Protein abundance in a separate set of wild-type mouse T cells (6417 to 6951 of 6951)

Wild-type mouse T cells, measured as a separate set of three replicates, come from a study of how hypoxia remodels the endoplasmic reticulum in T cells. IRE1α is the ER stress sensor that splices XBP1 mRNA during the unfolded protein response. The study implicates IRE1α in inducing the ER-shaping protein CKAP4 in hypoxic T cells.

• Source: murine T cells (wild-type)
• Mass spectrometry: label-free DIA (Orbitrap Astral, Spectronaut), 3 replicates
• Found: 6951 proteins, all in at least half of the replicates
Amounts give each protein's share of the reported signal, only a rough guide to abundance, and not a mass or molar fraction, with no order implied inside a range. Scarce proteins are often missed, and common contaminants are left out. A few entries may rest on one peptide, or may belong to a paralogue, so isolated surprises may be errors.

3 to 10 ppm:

• Abca3
• Abhd10
• Abhd17a
• Abhd6
• Accs
• Adam9
• Aggf1
• Ahr
• Aifm2
• Akap12
• Alg11
• Alpk2
• Anapc13
• Angel1
• Ankrd46
• Ankrd49
• Apba3
• Apc
• Arsa
• Atp11a
• Atp2b2
• Atxn7l3
• B4galt7
• Bcdin3d
• Bcl2l14
• Bcl9l
• Bdp1
• Bora
• Btbd8
• Btd
• Ccdc77
• Ccdc90b
• Ccnt2
• Cenpi
• Cenpl
• Cenpu
• Cep57l1
• Cep83
• Chd5
• Cib1
• Ckap4
• Clcn5
• Clcn7
• Cmtr2
• Cnnm3
• Cntnap1
• Cntrob
• Cramp1
• Dapl1
• Dcaf10
• Dcaf6
• Dcun1d2
• Ddhd1
• Ddx11
• Depdc5
• Dgcr6
• Dlg3
• Dlg4
• Dmac2
• Dtx3
• Dvl1
• E4f1
• Eme1
• Epc2
• Evi2a
• Fam83d
• Fbln1
• Fbxo11
• Firrm
• Fmnl3
• Galns
• Ganc
• Gatb
• Gdap2
• Ghdc
• Gid4
• Glce
• Gpr89
• Gpsm1
• Gzf1
• Hivep3
• Hps1
• Hspg2
• Idnk
• Ift140
• Ikbip
• Ikbke
• Il17ra
• Il18r1
• Il1rap
• Irak2
• Irf8
• Itga4
• Jade3
• Kct2
• Kdm5a
• Kifap3
• Klhl11
• Klhl42
• Klhl7
• Lpgat1
• Lpin2
• Lysmd2
• Lztr1
• Mafk
• Mapda
• Mapkap1
• Mapkapk5
• Mcub
• Mfn2
• Mgat5
• Mgmt
• Mis18bp1
• Morc2a
• Mospd2
• Mpzl2
• Msl2
• Msl3
• Mtfmt
• Mthfr
• Myo19
• Narf
• Nav1
• Ndst1
• Nherf2
• Nlrp3
• Nmnat1
• Obsl1
• Orai1
• Osgepl1
• Otud5
• Pak4
• Panx1
• Pde4dip
• Pdf
• Pdss1
• Pdss2
• Pex12
• Phf21a
• Pld4
• Plod1
• Pls3
• Plxdc2
• Pnpla6
• Pou2f2
• Ppp2r5b
• Pptc7
• Prrg4
• Ptpn4
• Ptrh1
• Q810N5 (Uncharacterized protein C12orf60 homolog)
• Q8K207 (Uncharacterized protein C1orf21 homolog)
• Rab12
• Rab28
• Rab33a
• Rab3ip
• Rad51b
• Rad54b
• Rdh12
• Rhbdd2
• Ric8b
• Ripor1
• Rnf10
• Rnf170
• Rps6kc1
• Rusf1
• Sav1
• Sdccag8
• Sdhaf1
• Selenom
• Septin10
• Setd5
• Sfi1
• Sh3rf1
• Shpk
• Sin3b
• Slc12a7
• Slc23a2
• Slc25a17
• Slc30a5
• Slc35e2a
• Slc41a2
• Slx4
• Smpdl3a
• Smyd4
• Sorbs1
• Specc1l
• Spidr
• Spryd7
• Srgap3
• Stil
• Stk25
• Sts
• Sugp2
• Taf1c
• Tbc1d23
• Tbc1d24
• Tceal5/Tceal3
• Tcf19
• Tcp11l2
• Tespa1
• Tgfbi
• Thnsl2
• Tln2
• Tnrc6c
• Tp53bp2
• Traf3
• Traf5
• Trim41
• Trim8
• Trpm4
• Txnip
• Ube2d1
• Ube3b
• Usp28
• Usp32
• Whr1
• Wipi1
• Wrn
• Wwp1
• Xpc
• Zc3h8
• Zdhhc7
• Znf281
• Znf628
• Znhit2
• Zscan21

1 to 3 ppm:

• Abcb10
• Abcc5
• Abhd18
• Ablim2
• Acad11
• Acp2
• Adck1
• Aff1
• Agtpbp1
• Aldh1l2
• Alg13
• Ammecr1l
• Ankrd13d
• Ap5b1
• Ap5m1
• Ap5s1
• Arhgap35
• Arhgef5
• Atad5
• Atg10
• Axin1
• B3galnt2
• Bend3
• Bltp1
• Blzf1
• Bod1
• Brwd1
• Ca13
• Camkk1
• Capn15
• Ccdc14
• Ccdc167
• Ccdc18
• Ccdc186
• Ccdc82
• Ccser2
• Cdc7
• Cenpo
• Cenpp
• Cep131
• Cep164
• Cers4
• Cfap97
• Chd6
• Cnrip1
• Col6a1
• Cop1
• Cracr2a
• Crat
• Creld1
• Crim1
• Cry1
• Ctdnep1
• Ctla2b
• Ctnnb1
• Ctnnd1
• Ctsl
• D2hgdh
• Dag1
• Dazap2
• Dennd5a
• Dgkd
• Dgke
• Dhx32
• Dhx40
• Dnajb2
• Dnajc16
• Dpysl5
• Dtl
• Dtx2
• E2f3
• Edem2
• Eef2k
• Ehbp1
• Enkd1
• Epn2
• Ermn
• Esrp2
• Etv3
• Exd2
• Fahd1
• Fam114a1
• Fam118a
• Fancc
• Fas
• Fastkd5
• Fbxo28
• Frmd4b
• Frs2
• Fzr1
• Gen1
• Ggact
• Ggnbp2
• Ggta1
• Gipc3
• Glt8d1
• Gna15
• Gnptg
• Golm2
• Gpatch2
• Gpcpd1
• Gtf2a2
• H2-Aa
• Hace1
• Hdhd3
• Hivep2
• Homer3
• Hpdl
• Hycc2
• Ice1
• Ifitm1
• Ift25
• Il12rb1
• Ing4
• Insr
• Ipmk
• Irf5
• Irf6
• Irs2
• Isg15
• Itga2
• Itprip
• Kiaa1328
• Kif24
• Kif3c
• Klhl18
• Klhl9
• Kmt5c
• L3mbtl3
• Lipt1
• Lrrc1
• Lrrc45
• Lsr
• Lyrm7
• Lzts1
• Maml1
• Maoa
• Map3k11
• Map9
• Marchf7
• Mark3
• Maz
• Mbd6
• Mcm8
• Med31
• Mfsd8
• Mgarp
• Mipol1
• Mpg
• Mphosph9
• Mrs2
• Mtf1
• Mtfr1
• Mttp
• Mybl2
• Mynn
• Myo10
• N4bp3
• Nadsyn1
• Nagpa
• Nek3
• Nek8
• Neu3
• Nf1
• Nhsl2
• Nid1
• Nlrx1
• Npl
• Nr4a3
• Nudt13
• Ogg1
• Osbpl1a
• Oscp1
• Otub2
• P33monox
• Pafah2
• Pak1
• Papolg
• Pear1
• Piezo1
• Pitpnm2
• Pkp4
• Plekhm1
• Plekhm2
• Plk4
• Poll
• Prag1
• Prdm1
• Proser2
• Prr14
• Ptgfrn
• Ptpn21
• Qser1
• Rab3a
• Rad51d
• Rap1gap2
• Rbm12b1
• Rc3h2
• Recql4
• Reln
• Retreg1
• Rgl2
• Rnf34
• Rnf4
• Rnf6
• Rnpepl1
• Rrn3
• Rtel1
• Rufy2
• Rwdd2b
• Samd4b
• Scai
• Scrn3
• Selenok
• Sema6b
• Senp5
• Septin5
• Sgk3
• Sgo2a
• Shq1
• Siah1b
• Sinhcaf
• Sirt3
• Slc33a1
• Smtn
• Snapc3
• Snrnp35
• Sntb1
• Snx30
• Snx4
• Spag1
• Spata2
• Spred2
• Ssh3
• St6galnac4
• St8sia4
• Stk16
• Ston2
• Stx2
• Stxbp1
• Suco
• Synj2
• Taf11
• Taf1a
• Taf1b
• Tasor2
• Tbc1d31
• Tbc1d7
• Tcf12
• Tdrkh
• Thap4
• Thumpd2
• Tiam1
• Tmc8
• Tmem134
• Tmem94
• Tnfrsf26
• Top3a
• Tspan14
• Tspan6
• Ttc19
• Ttc39c
• Tti2
• Ttl
• Tysnd1
• Ubn1
• Ubox5
• Ung
• Usp1
• Vav2
• Vezt
• Vps13b
• Wdr20
• Wdr47
• Wls
• Zbed3
• Zbtb17
• Zc3h6
• Zfp36
• Zfp41
• Zfp64
• Zfx
• Zfyve27
• Zmat1
• Zmym5
• Znf318
• Znf335
• Znf385a
• Znf507
• Znf668
• Zranb3
• Zswim8

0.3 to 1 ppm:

• Alkbh2
• Arl13b
• Bach1
• Ccdc88a
• E2f7
• Ephb2
• Hipk1
• Ift20
• Klhdc10
• Magi3
• Phldb1
• Prph
• Rsc1a1
• Spire1
• Topors
• Tubg2